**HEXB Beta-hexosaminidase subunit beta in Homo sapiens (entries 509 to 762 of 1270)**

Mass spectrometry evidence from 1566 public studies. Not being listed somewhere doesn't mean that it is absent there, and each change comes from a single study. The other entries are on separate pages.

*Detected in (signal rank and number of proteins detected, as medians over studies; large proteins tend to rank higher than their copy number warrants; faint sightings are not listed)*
* 293T cells  rank 1200 of 5400 (2 studies, 1000 to 1400)
* H4 cells  rank 1200 of 5100 (1 study)
* myoblasts  rank 870 of 2700 (2 studies, 820 to 910)
* amniotic fluid cells  rank 700 of 1800 (3 studies, 390 to 980)
* MNT-1 cells  rank 1300 of 5800 (2 studies, 1200 to 1400)
* RPE1 cells  rank 930 of 3000 (5 studies, 620 to 980)
* MDA-MB-436 cells  rank 680 of 1600 (1 study)
* skull bone marrow  rank 1100 of 4300 (1 study)
* H1688 cells  rank 800 of 2200 (1 study)
* iPSC-derived podocytes  rank 1000 of 3400 (1 study)
* sperm  rank 1200 of 4500 (6 studies, 700 to 3200)
* pancreatic tumor epithelium  rank 970 of 3200 (1 study)
* A549 cells (Homo sapiens with Simian adenovirus Y25 with Severe acute respiratory syndrome coronavirus 2)  rank 1400 of 6400 (1 study)
* placental villi (Homo sapiens with Zika virus)  rank 980 of 3200 (1 study)
* esophagus  rank 1200 of 4600 (4 studies, 390 to 1400)
* HUVEC-CS cells  rank 1300 of 5900 (1 study)
* Flp-In 293 cells  rank 1500 of 7700 (1 study)
* OVSAHO cells  rank 1200 of 5000 (1 study)
* germinal vesicle oocytes  rank 1400 of 6000 (1 study)
* OVCAR-8 cells  rank 1400 of 6000 (3 studies, 1300 to 1700)
* cardiac microtissue  rank 1000 of 3300 (1 study)
* trophectoderm-like cells  rank 1600 of 8600 (1 study)
* peripheral blood leukocytes  rank 1100 of 4100 (1 study)
* iPS cells  rank 1100 of 3800 (4 studies, 760 to 1200)
* RC-K8 cells  rank 1600 of 7800 (1 study)
* keratinocytes  rank 1100 of 4100 (6 studies, 630 to 2100)
* surgical drain fluid  rank 730 of 1700 (1 study)
* BPH1 cells  rank 700 of 1600 (1 study)
* LN-18 cells  rank 840 of 2300 (1 study)
* HFF cells infected with parasites (Toxoplasma gondii with Homo sapiens)  rank 1100 of 4000 (1 study)
* UPMM2 cells  rank 970 of 3000 (1 study)
* gingival crevicular fluid  rank 530 of 880 (1 study)
* 451Lu cells  rank 1100 of 4000 (1 study)
* dermis  rank 890 of 2500 (2 studies, 730 to 1100)
* KM12 cells  rank 1300 of 5500 (2 studies, 830 to 1800)
* lymph node perfusate  rank 690 of 1500 (1 study)
* A431/CCKBR cells  rank 1100 of 3500 (1 study)
* glioma stem cells  rank 1500 of 7000 (3 studies, 870 to 2100)
* Hs68 cells  rank 610 of 1200 (1 study)
* transplanted colon organoids  rank 1200 of 4700 (1 study)
* KCNR cells  rank 1700 of 8700 (1 study)
* hepatocytes  rank 1100 of 3500 (7 studies, 940 to 1400)
* 92-1 cells  rank 980 of 2900 (1 study)
* RS4;11 cells  rank 1400 of 5800 (1 study)
* HD-MB03 cells  rank 1200 of 4300 (2 studies, 1100 to 1300)
* PC-3 cells  rank 1400 of 5800 (10 studies, middle half 1100 to 2000)
* tumor  rank 1400 of 6200 (1 study)
* chorionic villi  rank 510 of 770 (1 study)
* UM-UC-3 cells  rank 1200 of 4100 (2 studies, 1000 to 1400)
* A375R cells  rank 1400 of 5600 (1 study)
* PeTa cells  rank 1100 of 3700 (1 study)
* induced neurons  rank 1400 of 5900 (5 studies, 1200 to 2100)
* Patu-T cells  rank 970 of 2800 (1 study)
* AC16 cells (Homo sapiens with Severe acute respiratory syndrome coronavirus 2)  rank 1200 of 4400 (1 study)
* WPMY-1 cells  rank 1000 of 3100 (1 study)
* MKL-1 cells (Homo sapiens with Merkel cell polyomavirus)  rank 1200 of 3900 (1 study)
* A549 cells (Homo sapiens with Influenza B virus)  rank 1400 of 5300 (1 study)
* T-ALL cells  rank 1600 of 7500 (1 study)
* PANC-1 and stellate cell co-culture  rank 880 of 2200 (1 study)
* UT-7 cells  rank 1400 of 5900 (1 study)
* intracellular in epithelial cells (Pseudomonas aeruginosa with Homo sapiens)  rank 1200 of 4200 (1 study)
* nasal secretions  rank 700 of 1400 (1 study)
* HaCaT cells  rank 1400 of 5800 (5 studies, 840 to 1800)
* QBI-293 cells  rank 1600 of 7000 (1 study)
* 1321N1 cells  rank 2000 of 11000 (1 study)
* A549 cells (Homo sapiens with Severe acute respiratory syndrome coronavirus 2)  rank 1200 of 4100 (4 studies, 970 to 1700)
* pancreatic tumor stroma  rank 830 of 1900 (1 study)
* NCI-H1568 cells  rank 1600 of 7200 (1 study)
* alveoli  rank 710 of 1400 (1 study)
* metastatic pancreatic ductal adenocarcinoma tumor  rank 1600 of 7000 (1 study)
* NALM-6 cells  rank 1700 of 8100 (1 study)
* SU-DIPGXIII cells  rank 980 of 2600 (1 study)
* testis  rank 1200 of 3900 (2 studies, 980 to 1400)
* bone marrow mesenchymal progenitor cells  rank 1100 of 3500 (1 study)
* MDA-MB-231 cells  rank 1300 of 4600 (36 studies, middle half 1000 to 1800)
* ocular surface  rank 770 of 1600 (1 study)
* maternal-fetal contact region  rank 670 of 1200 (1 study)
* placental villi  rank 1100 of 3200 (1 study)
* olfactory mucosa  rank 1100 of 3300 (1 study)
* KG-1a cells  rank 1500 of 6000 (1 study)
* SW48 cells  rank 1100 of 3400 (1 study)
* NT2-D1 cells  rank 1400 of 4800 (1 study)
* urothelial tumor cells  rank 1200 of 3700 (1 study)
* epiretinal membrane  rank 660 of 1200 (1 study)
* SiHa cells (Homo sapiens with Human papillomavirus type 16)  rank 1200 of 3900 (1 study)
* VM-Cub-1 cells  rank 960 of 2400 (1 study)
* thrombus  rank 950 of 2300 (1 study)
* SK-BR-3 cells  rank 1500 of 5600 (3 studies, 610 to 2200)
* urinary bladder  rank 780 of 1600 (1 study)
* Mast97 cells  rank 1900 of 8700 (1 study)
* HEK293T cells  rank 1500 of 5300 (43 studies, middle half 1200 to 1800)
* SH-SY5Y cells  rank 1700 of 7300 (14 studies, middle half 1300 to 2000)
* KURAMOCHI cells  rank 1400 of 5100 (1 study)
* neural stem cell spheroids  rank 1000 of 2600 (1 study)
* umbilical cord blood  rank 940 of 2200 (1 study)
* medulloblastoma  rank 1800 of 7700 (2 studies, 1600 to 2000)
* H1792 cells  rank 1100 of 2900 (1 study)
* subcutaneous adipose tissue  rank 1300 of 3900 (3 studies, 720 to 1500)
* NCI-H23 cells  rank 1600 of 6100 (2 studies, 970 to 2200)
* myocardium  rank 1100 of 2800 (1 study)
* SK-OV-3 cells  rank 1300 of 4400 (4 studies, 1100 to 1700)
* Ewing sarcoma xenograft tumors (Homo sapiens with Mus musculus)  rank 1500 of 5600 (1 study)
* T cells  rank 1200 of 3300 (6 studies, 540 to 1900)
* midbrain organoids  rank 1400 of 4400 (2 studies, 1300 to 1400)
* cortical neurons  rank 950 of 2200 (1 study)
* intermediate monocytes  rank 1300 of 4100 (1 study)
* OE19 cells  rank 1200 of 3200 (1 study)
* MCF7-TR cells  rank 1200 of 3100 (1 study)
* kidney organoids  rank 1300 of 3800 (2 studies, 800 to 1800)
* RKO cells  rank 1700 of 6500 (6 studies, 1400 to 2400)
* RH36 cells  rank 1400 of 4300 (1 study)
* left ventricle  rank 1500 of 5000 (5 studies, 920 to 1900)
* outer annulus fibrosus  rank 820 of 1500 (1 study)
* low-density neutrophils  rank 1200 of 3200 (1 study)
* OECM-1 cells  rank 1700 of 6700 (1 study)
* A549-ACE2 cells (Homo sapiens with Severe acute respiratory syndrome coronavirus 2)  rank 1600 of 5700 (3 studies, 1300 to 2100)
* SiHa cells  rank 800 of 1400 (1 study)
* iPSC-derived cardiomyocyte differentiation culture  rank 1400 of 4400 (1 study)
* melanoma tumor  rank 1100 of 2700 (1 study)
* thyroid  rank 940 of 1900 (3 studies, 530 to 990)
* LM3 cells  rank 1600 of 5300 (1 study)
* ChiPS4 cells  rank 1300 of 3900 (1 study)
* A549-ACE2 cells  rank 1600 of 5700 (3 studies, 1100 to 2200)
* T2 cells  rank 1500 of 4700 (1 study)
* SCaBER cells  rank 1600 of 5400 (1 study)
* breast cell lines  rank 1000 of 2300 (1 study)
* HCCLM3 cells  rank 1700 of 5800 (1 study)
* HMEC-1 cells  rank 1300 of 3300 (1 study)
* bile duct  rank 1500 of 4600 (1 study)
* HEK293A cells  rank 1500 of 4400 (1 study)
* meninges  rank 1200 of 2800 (2 studies, 720 to 1600)
* NCI-H1975 cells  rank 1600 of 5500 (2 studies, 1400 to 1900)
* exocrine pancreas parenchyma  rank 1100 of 2500 (1 study)
* KM12L4a cells  rank 1700 of 5600 (1 study)
* ascending colon  rank 1100 of 2300 (1 study)
* right ventricle myocardium  rank 1100 of 2600 (1 study)
* medulloblastoma tumor  rank 2000 of 8300 (1 study)
* iPSC-derived cardiac cells  rank 1800 of 6800 (1 study)
* prefrontal cortex  rank 1600 of 5100 (2 studies, 740 to 2400)
* gastric tumor tissue immune cells  rank 900 of 1600 (1 study)
* pancreas  rank 1100 of 2600 (7 studies, 170 to 1400)
* left ventricle myocardium  rank 1200 of 2700 (2 studies, 920 to 1400)
* Huh7 cells (Homo sapiens with Dengue virus)  rank 960 of 1800 (1 study)
* Jurkat cells  rank 1700 of 5600 (19 studies, middle half 1200 to 1900)
* skeletal muscle fibers  rank 930 of 1700 (4 studies, 750 to 1500)
* hematopoietic stem cells  rank 1300 of 3500 (1 study)
* meningioma  rank 1100 of 2100 (1 study)
* oral squamous cell carcinoma  rank 1500 of 4600 (1 study)
* lung alveoli  rank 940 of 1700 (1 study)
* platelets  rank 1400 of 3500 (5 studies, 1000 to 2000)
* heart  rank 1200 of 2800 (5 studies, 650 to 2200)
* HAP1 cells  rank 1900 of 7000 (12 studies, middle half 1700 to 2100)
* H1944 cells  rank 1200 of 2700 (1 study)
* JSQ-3 cells  rank 1300 of 3300 (1 study)
* adipose-derived stem cells  rank 1300 of 3100 (1 study)
* teratoma  rank 1400 of 3400 (1 study)
* cultured breast cell line  rank 1900 of 6900 (1 study)
* gingival crevicular fluid (Homo sapiens with microbial community)  rank 1200 of 2500 (1 study)
* RMG-1 cells  rank 1200 of 2500 (1 study)
* skin organoid epidermis  rank 2000 of 7100 (1 study)
* HSC-6 cells  rank 1300 of 3200 (1 study)
* HFE cells  rank 960 of 1700 (1 study)
* SIG-M5 cells  rank 1800 of 5800 (1 study)
* RD cells  rank 2100 of 7700 (2 studies, 1600 to 2500)
* HaCaT cells (Homo sapiens with Human alphaherpesvirus 1)  rank 1800 of 5800 (1 study)
* HPAC cells  rank 1200 of 2400 (3 studies, 790 to 1200)
* SD-1 cells  rank 1800 of 5700 (1 study)
* A1847 cells  rank 1600 of 4400 (1 study)
* lung microvascular endothelial cells  rank 1600 of 4600 (1 study)
* MOLT-4 cells  rank 1800 of 5600 (2 studies, 1600 to 1900)
* UMRC-2 cells  rank 1200 of 2400 (1 study)
* BE(2)-C cells  rank 2100 of 7400 (1 study)
* SET-2 cells  rank 1900 of 5900 (1 study)
* WaGa cells (Homo sapiens with Merkel cell polyomavirus)  rank 1600 of 4200 (1 study)
* PL45 cells  rank 1200 of 2500 (1 study)
* endometrium  rank 1500 of 4000 (1 study)
* CD4+ T cells  rank 2100 of 7700 (2 studies, 650 to 3600)
* monocyte-derived dendritic cells  rank 1100 of 2100 (1 study)
* telencephalic organoids  rank 1900 of 5900 (1 study)
* femoral artery  rank 1500 of 3600 (1 study)
* ECRF24 cells  rank 1400 of 3300 (1 study)
* HMy2.C1R cells  rank 2200 of 7700 (1 study)
* BT40 cells  rank 1700 of 4600 (1 study)
* epithelial cells  rank 1300 of 2900 (1 study)
* iPSC-derived cortical neurons  rank 1800 of 5500 (2 studies, 1300 to 2300)
* HEL cells  rank 1800 of 5500 (1 study)
* A549 cells (Homo sapiens with Human adenovirus C serotype 5)  rank 1900 of 5600 (1 study)
* memory T cells  rank 1900 of 5500 (1 study)
* Huh1 cells  rank 1900 of 5900 (2 studies, 1500 to 2300)
* neurons  rank 1900 of 5800 (1 study)
* ACHN cells  rank 1500 of 3400 (1 study)
* anus  rank 1300 of 2600 (1 study)
* cardiac organoids  rank 1800 of 5200 (2 studies, 1700 to 2000)
* OCI-AML3 cells  rank 1700 of 4300 (3 studies, 1500 to 1800)
* activated CD4+ T cells  rank 1500 of 3400 (1 study)
* neural progenitor cells  rank 1900 of 5700 (5 studies, 360 to 2600)
* paraganglioma  rank 1500 of 3500 (1 study)
* appendix  rank 1100 of 2000 (1 study)
* visceral adipose tissue  rank 1100 of 2000 (2 studies, 840 to 1500)
* amnion  rank 1200 of 2100 (1 study)
* H9 embryonic stem cells  rank 1700 of 4600 (1 study)
* muscle-tendon tissue  rank 1400 of 3000 (1 study)
* left atrium  rank 1900 of 5300 (1 study)
* SEM cells  rank 2300 of 8100 (1 study)
* SUIT-2 cells  rank 1200 of 2300 (2 studies, 1200 to 1300)
* blood platelets  rank 1600 of 3700 (2 studies, 1300 to 1800)
* SCC61 cells  rank 1500 of 3300 (1 study)
* seminal vesicle  rank 1100 of 1800 (1 study)
* Expi293F cells  rank 1500 of 3400 (1 study)
* cerebral cortex  rank 2000 of 5500 (4 studies, 1600 to 2600)
* conventional CD4+ T cells  rank 1400 of 3000 (1 study)
* SW1990 cells  rank 2200 of 7000 (1 study)
* tonsil  rank 1600 of 3600 (2 studies, 1300 to 1900)
* iPSC-derived neurons  rank 2200 of 6800 (6 studies, 1200 to 3900)
* monocyte-derived mature dendritic cells (Homo sapiens with Human alphaherpesvirus 1)  rank 1700 of 3900 (1 study)
* Huh7 cells (Homo sapiens with Poliovirus)  rank 1100 of 1800 (1 study)
* Kasumi-1 cells  rank 1800 of 4500 (3 studies, 920 to 2200)
* NCI-H838 cells  rank 1500 of 3100 (1 study)
* HPDE cells  rank 1300 of 2500 (1 study)
* 786-O cells  rank 1100 of 1600 (1 study)
* metastatic tumor  rank 1200 of 2100 (1 study)
* KMS-34 cells  rank 1800 of 4700 (1 study)
* ME-1 cells  rank 2100 of 5800 (1 study)
* regulatory T cells  rank 1500 of 3100 (1 study)
* MAST109 cells  rank 2500 of 8700 (1 study)
* lymph node  rank 1200 of 2000 (1 study)
* PSN1 cells  rank 2600 of 8900 (1 study)
* double-positive cells  rank 2100 of 5800 (1 study)
* PEER cells  rank 1600 of 3400 (1 study)
* RT-112 cells  rank 1400 of 2600 (1 study)
* MFM223 and MDA-MB-231 cells  rank 2300 of 6900 (1 study)
* D283 Med cells  rank 2700 of 9600 (1 study)
* NCI-H292 cells  rank 1200 of 2000 (1 study)
* brain organoids (Homo sapiens with Oropouche virus)  rank 2000 of 5200 (1 study)
* Huh7 xenograft tumor (Homo sapiens with Mus musculus)  rank 1800 of 4400 (1 study)
* induced regulatory T cells  rank 1600 of 3500 (1 study)
* triple-negative breast cancer cells  rank 1300 of 2300 (1 study)
* naive pluripotent stem cells  rank 1800 of 4300 (1 study)
* monocyte-derived mature dendritic cells (Homo sapiens with Human alphaherpesvirus 2)  rank 1700 of 3900 (1 study)
* DU145 cells  rank 2200 of 6200 (2 studies)
* monocyte-derived mature dendritic cells  rank 1800 of 3900 (1 study)
* high-grade glioma  rank 1900 of 4600 (1 study)
* urothelial tumoroids  rank 1800 of 3800 (1 study)
* MOLT-16 cells  rank 1600 of 3400 (1 study)
* Huh7 cells (Homo sapiens with Zika virus)  rank 1200 of 1800 (1 study)
* CFPAC-1 cells  rank 1300 of 2200 (2 studies, 1200 to 1400)
* tumor interstitial fluid  rank 1400 of 2200 (1 study)
* carotid artery  rank 1400 of 2200 (1 study)
* SCC-25 cells  rank 1700 of 3300 (1 study)
* thymus  rank 1600 of 3100 (1 study)
* NBL-S cells  rank 1800 of 3900 (1 study)
* SK-N-BE(2) cells  rank 2400 of 6600 (2 studies, 2000 to 2700)
* CHP-212 cells  rank 1300 of 1900 (1 study)
* EGI-1 cells  rank 2300 of 5800 (1 study)